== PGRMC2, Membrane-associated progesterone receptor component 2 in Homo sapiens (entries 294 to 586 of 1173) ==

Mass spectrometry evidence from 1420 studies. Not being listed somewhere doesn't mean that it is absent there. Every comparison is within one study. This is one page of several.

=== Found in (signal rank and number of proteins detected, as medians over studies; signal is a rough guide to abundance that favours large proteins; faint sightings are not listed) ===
- EGI-1 cells	no. 1100 of 5800 (1 study)
- breast	no. 710 of 2300 (6 studies, 200 to 2200)
- pheochromocytoma cells	no. 900 of 3600 (1 study)
- subplate	no. 430 of 830 (1 study)
- heart left ventricle	no. 980 of 4300 (4 studies, 870 to 1200)
- HGEK-16 gingival keratinocytes (Homo sapiens with Aggregatibacter aphrophilus)	no. 860 of 3300 (1 study)
- iPSC-derived cardiac cells	no. 1200 of 6800 (1 study)
- pancreatic tumor	no. 1100 of 5100 (4 studies, 760 to 3000)
- GAMG cells	no. 1300 of 7000 (2 studies, 1100 to 1400)
- nasal mucosa	no. 950 of 4000 (1 study)
- colon submucosa/wall	no. 830 of 3000 (1 study)
- pancreatic β-like cell spheroids	no. 730 of 2400 (1 study)
- H4 neuroglioma cells	no. 890 of 3500 (1 study)
- cerebellar white matter	no. 450 of 890 (1 study)
- HGEK-16 gingival keratinocytes (Homo sapiens with Aggregatibacter aphrophilus with Aggregatibacter actinomycetemcomitans)	no. 870 of 3300 (1 study)
- triple-negative breast cancer cells	no. 720 of 2300 (1 study)
- brain microvascular endothelial cells	no. 1100 of 4900 (5 studies, 810 to 1500)
- mature scar	no. 570 of 1400 (1 study)
- prostate	no. 1000 of 4700 (2 studies, 740 to 1300)
- monocyte-derived macrophages	no. 1000 of 4300 (9 studies, middle half 830 to 1200)
- chronic lymphocytic leukemia cells	no. 940 of 3800 (3 studies, 710 to 1700)
- HMC3 cells	no. 1400 of 8100 (2 studies, 320 to 2400)
- Huh7 cells (Homo sapiens with Zika virus)	no. 650 of 1800 (1 study)
- cerebellar cortex	no. 430 of 790 (1 study)
- lung tumor	no. 1100 of 4700 (5 studies, 800 to 1600)
- UMRC-2 cells	no. 760 of 2400 (1 study)
- LS180 cells	no. 1600 of 11000 (1 study)
- hepatic progenitor cells	no. 900 of 3400 (1 study)
- bone marrow mesenchymal progenitor cells	no. 920 of 3500 (1 study)
- RPTEC/TERT1 cells	no. 990 of 4000 (1 study)
- iPSC-derived skeletal muscle cells	no. 530 of 1200 (1 study)
- DKFZ-BT40 cells	no. 1200 of 5600 (1 study)
- IMR-90 cells	no. 1400 of 7500 (1 study)
- adipocytes	no. 960 of 3700 (2 studies, 290 to 1600)
- 22Rv1 cells	no. 1100 of 5100 (9 studies, middle half 700 to 1200)
- iPSC-derived cardiomyocyte differentiation culture	no. 1000 of 4400 (1 study)
- WI-38 cells	no. 790 of 2500 (1 study)
- mammary xenograft tumor (Homo sapiens with Mus musculus)	no. 1400 of 8100 (1 study)
- gastric tumor stroma	no. 620 of 1500 (1 study)
- OE19 cells	no. 900 of 3200 (1 study)
- JSQ-3 cells	no. 910 of 3300 (1 study)
- Calu-3 cells (Homo sapiens with Severe acute respiratory syndrome coronavirus 2)	no. 1400 of 7400 (4 studies, 910 to 2700)
- CD4+ T cells	no. 1100 of 5200 (4 studies, 370 to 1600)
- high-grade glioma	no. 940 of 3500 (2 studies, 670 to 1200)
- HepAD38 cells	no. 1100 of 4400 (1 study)
- carotid atherosclerotic plaque	no. 1100 of 4400 (1 study)
- HEK293 cells	no. 1200 of 5700 (48 studies, middle half 950 to 1800)
- bone marrow	no. 990 of 3800 (2 studies, 910 to 1100)
- ileum	no. 960 of 3500 (1 study)
- DU145 cells	no. 1300 of 6200 (2 studies, 980 to 1600)
- iPSC-derived macrophages	no. 1100 of 4500 (4 studies, 420 to 1500)
- neuroblastoma cells	no. 770 of 2300 (2 studies, 400 to 1100)
- AML blasts	no. 1200 of 5800 (2 studies, 750 to 1700)
- SCC-25 cells	no. 920 of 3300 (1 study)
- pelvis bone marrow	no. 1200 of 5500 (1 study)
- HEK293 Flp-In cells	no. 1500 of 8400 (1 study)
- MDA-MB-415 cells	no. 1000 of 4000 (1 study)
- myoblasts	no. 850 of 2700 (2 studies, 780 to 910)
- soleus muscle	no. 1100 of 4700 (2 studies)
- OPM-2 cells	no. 1500 of 8100 (1 study)
- liver spheroids	no. 1000 of 3700 (2 studies, 560 to 1400)
- A-498 cells	no. 1200 of 5300 (2 studies)
- meninges	no. 870 of 2800 (2 studies, 620 to 1100)
- pancreatic neuroendocrine neoplasm	no. 1400 of 7000 (1 study)
- EBC-1 cells	no. 1200 of 5000 (2 studies, 430 to 1900)
- OCI-Ly1 cells	no. 1500 of 7900 (1 study)
- left ventricle myocardium	no. 870 of 2700 (2 studies, 720 to 1000)
- A375R cells	no. 1200 of 5600 (1 study)
- Tig120 fibroblasts	no. 980 of 3500 (1 study)
- dermal microvascular endothelial cells	no. 1400 of 6700 (2 studies, 490 to 2200)
- THP-1 cells (Homo sapiens with Semliki Forest virus)	no. 1200 of 4900 (1 study)
- hTERT RPE-1 cells	no. 1400 of 7100 (3 studies, 1000 to 2600)
- BeWo b30 cells	no. 1100 of 4000 (1 study)
- intestinal epithelial cell monolayers	no. 1200 of 5500 (1 study)
- HEK293T cells (Homo sapiens with Severe acute respiratory syndrome coronavirus 2)	no. 1200 of 5200 (1 study)
- THP-1 macrophages (Homo sapiens with Vaccinia virus)	no. 1400 of 7200 (1 study)
- SU.86.86 cells	no. 1500 of 7900 (1 study)
- LS1034 cells	no. 1500 of 7900 (1 study)
- HD-MB03 cells	no. 1100 of 4300 (2 studies, 660 to 1600)
- skull	no. 1100 of 4200 (2 studies, 750 to 1400)
- blood platelets	no. 860 of 2600 (4 studies, 640 to 1800)
- decidua	no. 740 of 1900 (1 study)
- spinal cord	no. 490 of 820 (1 study)
- head and neck squamous cell carcinoma tumor	no. 1600 of 9200 (1 study)
- LS174T cells	no. 1300 of 6000 (1 study)
- keratinocytes	no. 1100 of 3900 (4 studies, 320 to 1500)
- MM.1S cells	no. 1300 of 5600 (8 studies, middle half 840 to 1800)
- colorectal adenoma	no. 1200 of 5200 (2 studies, 1200 to 1300)
- KM12 cells	no. 1400 of 6700 (1 study)
- skin mast cells	no. 920 of 2900 (1 study)
- 293T cells	no. 1300 of 5400 (2 studies, 960 to 1500)
- OVSAHO cells	no. 1200 of 5000 (1 study)
- tumor pericytes	no. 1300 of 5600 (1 study)
- lentoid bodies	no. 1600 of 8700 (1 study)
- skeletal muscle	no. 840 of 2400 (13 studies, middle half 680 to 1100)
- HT-29 cells	no. 1500 of 7500 (5 studies, 410 to 3400)
- embryonic stem cells	no. 1500 of 7100 (6 studies, 680 to 4200)
- mitral valve	no. 940 of 3000 (1 study)
- neural stem cells	no. 1600 of 8400 (2 studies)
- N/TERT-1 keratinocytes	no. 1400 of 6900 (1 study)
- mesangial cells	no. 1400 of 6800 (1 study)
- 3D bone model	no. 1000 of 3300 (1 study)
- esophagus	no. 1000 of 3400 (5 studies, 460 to 1800)
- 92-1 cells	no. 940 of 2900 (1 study)
- oocytes	no. 760 of 1900 (1 study)
- Huh1 cells	no. 1300 of 5900 (2 studies, 1100 to 1600)
- colon	no. 1200 of 4400 (7 studies, 650 to 2100)
- glomeruli	no. 1100 of 3800 (2 studies, 970 to 1200)
- adipose tissue mast cells	no. 960 of 3000 (1 study)
- cortical plate	no. 890 of 2600 (1 study)
- craniopharyngioma	no. 1100 of 3600 (1 study)
- K562 cells	no. 1400 of 6000 (22 studies, middle half 950 to 2100)
- HAP1 cells	no. 1500 of 7100 (10 studies, middle half 1100 to 2600)
- KBM-7 cells	no. 1500 of 7500 (1 study)
- A549-hACE2 cells	no. 1400 of 6700 (1 study)
- cartilage chondrocytes	no. 980 of 3100 (1 study)
- T24 cells	no. 1300 of 5700 (3 studies, 780 to 2400)
- pelvis	no. 1300 of 5400 (1 study)
- KURAMOCHI cells	no. 1300 of 5100 (1 study)
- NB1 cells	no. 1600 of 8300 (2 studies, 840 to 2400)
- melanoma tumor	no. 930 of 2700 (1 study)
- heart	no. 940 of 2800 (5 studies, 820 to 1000)
- synovial membrane	no. 1500 of 7000 (1 study)
- lung	no. 1100 of 4000 (8 studies, middle half 980 to 1700)
- ovarian tumor	no. 1500 of 7300 (3 studies, 980 to 1800)
- CuFi-5 cells	no. 1100 of 3700 (1 study)
- gastric tumor tissue immune cells	no. 720 of 1600 (1 study)
- urinary bladder	no. 990 of 3100 (2 studies, 980 to 1000)
- U2OS cells	no. 1300 of 4800 (20 studies, middle half 880 to 1500)
- NCI-H929 cells	no. 1700 of 8500 (1 study)
- ReN-derived astrocytes	no. 880 of 2300 (1 study)
- MDA-MB-231 cells	no. 1200 of 4700 (33 studies, middle half 870 to 1900)
- ChiPS4 cells	no. 1100 of 3900 (1 study)
- PNT1A cells	no. 1300 of 5300 (1 study)
- 451Lu cells	no. 1200 of 4000 (1 study)
- infrarenal aorta	no. 880 of 2300 (1 study)
- 786-O cells	no. 860 of 2200 (1 study)
- ventricular zone	no. 940 of 2600 (1 study)
- lung alveoli	no. 760 of 1700 (1 study)
- HaCaT cells	no. 1400 of 5300 (6 studies, 410 to 4100)
- A431 cells	no. 1700 of 7900 (3 studies, 450 to 1900)
- Huh-7 Lunet cells	no. 970 of 2700 (1 study)
- A549-hACE2 cells (Homo sapiens with Severe acute respiratory syndrome coronavirus 2)	no. 1500 of 6700 (1 study)
- 293T cells (Homo sapiens with Severe acute respiratory syndrome coronavirus 2)	no. 1600 of 7600 (1 study)
- HBLAK cells	no. 920 of 2400 (1 study)
- carotid artery	no. 870 of 2200 (1 study)
- bronchial epithelial cells	no. 1300 of 4600 (2 studies, 920 to 1600)
- SK-MEL-147 cells	no. 1700 of 8000 (1 study)
- HFF-1 cells (Homo sapiens with Monkeypox virus)	no. 1000 of 3000 (1 study)
- pleura	no. 1400 of 5500 (1 study)
- enteroids	no. 1500 of 6300 (1 study)
- THP-1 cells	no. 1300 of 4600 (18 studies, middle half 910 to 1700)
- exocrine pancreas parenchyma	no. 940 of 2500 (1 study)
- vertebra	no. 1400 of 5700 (1 study)
- A673 cells	no. 1500 of 5900 (2 studies, 1300 to 1700)
- THP-1 macrophages	no. 1300 of 4800 (8 studies, middle half 1200 to 1400)
- kidney	no. 1100 of 3100 (8 studies, middle half 800 to 1300)
- HSC-6 cells	no. 1100 of 3200 (1 study)
- KYSE-270 cells	no. 1700 of 8300 (1 study)
- spleen	no. 1100 of 3200 (1 study)
- choroid plexus organoids	no. 1500 of 6300 (1 study)
- RPMI-8226 cells	no. 1500 of 6200 (2 studies, 1100 to 1900)
- kidney cortex	no. 1300 of 4600 (2 studies, 1200 to 1500)
- skin dermal-epidermal junction	no. 580 of 920 (1 study)
- terminal ileum	no. 750 of 1500 (1 study)
- brainstem organoids	no. 1100 of 3000 (1 study)
- TT cells	no. 1700 of 8100 (1 study)
- metastatic tumor	no. 880 of 2100 (1 study)
- bronchoalveolar lavage fluid	no. 1300 of 4600 (1 study)
- embryo	no. 670 of 1200 (1 study)
- fibroblastic foci	no. 870 of 2000 (2 studies, 600 to 1200)
- white matter	no. 1200 of 3600 (3 studies, 1100 to 2300)
- cancer cell lines	no. 1600 of 6900 (2 studies, 1500 to 1800)
- peripheral blood AML blasts	no. 1500 of 5500 (1 study)
- H460 cells	no. 1400 of 4800 (2 studies, 830 to 1900)
- HPAF-II cells	no. 1200 of 3400 (2 studies, 600 to 1700)
- SUM159PT cells	no. 1500 of 5600 (6 studies, 500 to 2800)
- glomerulus	no. 850 of 1800 (5 studies, 580 to 1200)
- MNT-1 cells	no. 1500 of 5800 (2 studies, 960 to 2000)
- HCC38 cells	no. 620 of 960 (1 study)
- NCI-H1650 cells	no. 1100 of 3300 (1 study)
- cerebral cortex	no. 1300 of 4600 (6 studies, 450 to 2400)
- RH36 cells	no. 1300 of 4300 (1 study)
- CD8+ T cell clones	no. 1100 of 2800 (1 study)
- BPH1 cells	no. 790 of 1600 (1 study)
- temporal cortex	no. 1400 of 4800 (2 studies, 1300 to 1400)
- BT12 cells	no. 970 of 2400 (1 study)
- HepaRG cells	no. 940 of 2200 (3 studies, 750 to 1200)
- KM12SM cells	no. 1600 of 6700 (1 study)
- SET-2 cells	no. 1500 of 5900 (1 study)
- pancreatic cancer cells	no. 1600 of 6300 (3 studies, 990 to 2200)
- SW1463 cells	no. 1900 of 8600 (1 study)
- epithelial cells	no. 1100 of 2900 (1 study)
- Hs 578T cells	no. 1500 of 5600 (2 studies, 1200 to 1800)
- myocardium	no. 1100 of 2800 (1 study)
- muscle-tendon tissue	no. 1100 of 3000 (1 study)
- BJ-5ta cells	no. 1600 of 6400 (1 study)
- patient-derived glioblastoma cells	no. 1300 of 4100 (1 study)
- MelJuSo cells	no. 1500 of 5000 (2 studies, 1400 to 1500)
- lymphoma cell lines	no. 2000 of 9100 (1 study)
- SK-MEL-28 cells	no. 1700 of 7000 (2 studies, 1400 to 2100)
- GSC456 glioblastoma stem cells	no. 1700 of 7000 (1 study)
- limbal epithelial stem cells	no. 1300 of 4100 (1 study)
- SK-BR-3 cells	no. 1500 of 5600 (3 studies, 820 to 2100)
- thrombus	no. 1000 of 2300 (1 study)
- SW480 cells	no. 1700 of 6700 (8 studies, middle half 1100 to 2200)
- breast lobules	no. 620 of 900 (1 study)
- THP-1 cells (Homo sapiens with Mycobacterium marinum)	no. 1100 of 3100 (1 study)
- substantia nigra	no. 1500 of 5000 (2 studies, 970 to 2000)
- bronchial epithelial cells (Homo sapiens with Severe acute respiratory syndrome-related coronavirus)	no. 1500 of 5400 (1 study)
- peripheral blood mononuclear cells	no. 1600 of 5900 (5 studies, 480 to 2700)
- NCI-H1568 cells	no. 1800 of 7200 (1 study)
- prostate tumor orthograft (Homo sapiens with Mus musculus)	no. 1100 of 3000 (1 study)
- neutrophils	no. 1100 of 3000 (4 studies, 820 to 1500)
- type 2 skeletal muscle fibers	no. 910 of 1900 (1 study)
- A549 cells (Homo sapiens with Human adenovirus C serotype 5)	no. 1600 of 5600 (1 study)
- UPMM2 cells	no. 1100 of 3000 (1 study)
- ovarian carcinoma	no. 1400 of 4400 (1 study)
- Capan-2 cells	no. 1300 of 3600 (2 studies, 970 to 1500)
- LP-1 cells	no. 1900 of 8100 (1 study)
- ME-1 cells	no. 1600 of 5800 (1 study)
- RPE1 cells	no. 1300 of 3800 (4 studies, 630 to 1500)
- esophageal epithelium	no. 1100 of 2500 (1 study)
- MCF-7 cells	no. 1500 of 4700 (27 studies, middle half 940 to 1800)
- HFE145 cells	no. 1000 of 2400 (1 study)
- iPSC-derived neural cells	no. 1900 of 8300 (1 study)
- intrahepatic cholangiocarcinoma cell lines	no. 1100 of 2700 (1 study)
- H226 cells	no. 1200 of 3100 (1 study)
- sonicate fluid	no. 1100 of 2700 (1 study)
- colorectal tumor	no. 1400 of 4000 (5 studies, 520 to 2200)
- pluripotent stem cell-derived neurons	no. 1400 of 4100 (1 study)
- peripheral blood leukemia cells	no. 1600 of 5600 (3 studies, 1600 to 1900)
- podocytes	no. 1100 of 2700 (2 studies, 620 to 1600)
- naive T cells	no. 1600 of 5400 (1 study)
- Jurkat cells	no. 1800 of 6500 (15 studies, middle half 1100 to 2000)
- UPMD2 cells	no. 1200 of 3200 (1 study)
- CD34+ bone marrow cells	no. 1400 of 4100 (1 study)
- iPSC-derived microglia	no. 1500 of 4800 (4 studies, 1100 to 2700)
- gastric tumor tissue	no. 850 of 1500 (1 study)
- JJN-3 cells	no. 2000 of 8400 (1 study)
- metastatic pancreatic ductal adenocarcinoma tumor	no. 1800 of 7000 (1 study)
- A549 cells (Homo sapiens with Severe acute respiratory syndrome coronavirus 2)	no. 1400 of 4100 (4 studies, 850 to 2500)
- Huh7 cells (Homo sapiens with Poliovirus)	no. 940 of 1800 (1 study)
- perirhinal cortex	no. 1600 of 4900 (1 study)
- cortical organoids	no. 1500 of 4900 (4 studies, 1100 to 1600)
- gingiva	no. 840 of 1400 (1 study)
- fibroblasts (Homo sapiens with human cytomegalovirus)	no. 1800 of 6600 (1 study)
- thyroid	no. 1000 of 2100 (2 studies, 750 to 1300)
- oral squamous cell carcinoma tissue	no. 920 of 1700 (1 study)
- A549-ACE2 cells	no. 1700 of 5700 (3 studies, 1200 to 1900)
- HFFF-TERT fibroblasts (Homo sapiens with Human betaherpesvirus 5)	no. 1900 of 7000 (2 studies, 1300 to 2500)
- MO3.13 cells	no. 1300 of 3200 (1 study)
- nasal epithelium ALI culture (Homo sapiens with Severe acute respiratory syndrome coronavirus 2)	no. 1500 of 4300 (1 study)
- HBEC3-KT cells	no. 1500 of 4600 (1 study)
- glioblastoma tumor	no. 1300 of 3100 (1 study)
- entorhinal cortex	no. 1600 of 4800 (1 study)
- Huh7 cells (Homo sapiens with Severe acute respiratory syndrome coronavirus 2)	no. 1700 of 5900 (2 studies, 1100 to 2300)
- A549-ACE2 cells (Homo sapiens with Severe acute respiratory syndrome coronavirus 2)	no. 1700 of 5700 (3 studies, 1100 to 1900)
- lymph node	no. 1000 of 2000 (1 study)
- HFFF-TERT fibroblasts	no. 1900 of 6900 (2 studies, 1100 to 2700)
- epithelium overlying fibroblastic foci	no. 1100 of 2500 (1 study)
- HFFF-TERT fibroblasts (Homo sapiens with Vaccinia virus)	no. 1900 of 6900 (2 studies, 1000 to 2700)
- coronary artery endothelial cells	no. 1400 of 3900 (4 studies, 680 to 2100)
- Ishikawa cells	no. 1700 of 5400 (2 studies, 710 to 2600)
- ML-2 cells	no. 1700 of 5800 (1 study)
- NT2-D1 cells	no. 1600 of 4800 (1 study)
- iPSC-derived cortical neurons	no. 1700 of 5500 (2 studies, 820 to 2600)
- UM-UC-3 cells	no. 1500 of 4100 (2 studies, 1300 to 1600)
- midbrain organoids	no. 1500 of 4400 (2 studies, 1400 to 1600)
- type 1 skeletal muscle fibers	no. 1000 of 1900 (1 study)
- CD8+ T cells	no. 1100 of 2400 (4 studies, 820 to 1400)
- bronchial epithelial cells (Homo sapiens with Severe acute respiratory syndrome coronavirus 2)	no. 1700 of 5400 (1 study)
- colon mucosa	no. 1400 of 3700 (4 studies, 850 to 2100)
- MRC-5 cells (Homo sapiens with Simian adenovirus Y25 with Severe acute respiratory syndrome coronavirus 2)	no. 1800 of 5900 (1 study)
- IGROV1 cells	no. 1700 of 5200 (1 study)
- tumor-associated macrophages	no. 1600 of 4700 (2 studies, 1500 to 1700)
- induced regulatory T cells	no. 1400 of 3500 (1 study)
- premotor cortex	no. 1400 of 3700 (1 study)
- KM12C cells	no. 1900 of 6800 (1 study)
- Ramos cells	no. 1900 of 6600 (3 studies, 1200 to 2100)
- HT-1080 cells	no. 1700 of 5000 (5 studies, 960 to 2100)
- mature monocyte-derived dendritic cells	no. 1400 of 3800 (1 study)
- sensorimotor cortex	no. 1300 of 3200 (1 study)
- pancreatic cancer cell lines	no. 1400 of 3500 (1 study)
- intracellular in epithelial cells (Pseudomonas aeruginosa with Homo sapiens)	no. 1500 of 4200 (1 study)
- UPMM3 cells	no. 1300 of 3200 (1 study)
- LNCaP AI cells	no. 1900 of 6700 (1 study)
- dental pulp stem cells	no. 1600 of 4400 (1 study)
- OE33 cells	no. 1700 of 5500 (1 study)
- mesenchymal stem cells	no. 1700 of 5100 (4 studies, 96 to 2700)
- trophectoderm-like cells	no. 2200 of 8600 (1 study)
- colon organoids	no. 1700 of 5400 (2 studies, 1600 to 1800)
- Huh7 cells (Homo sapiens with MERS coronavirus)	no. 2000 of 6900 (1 study)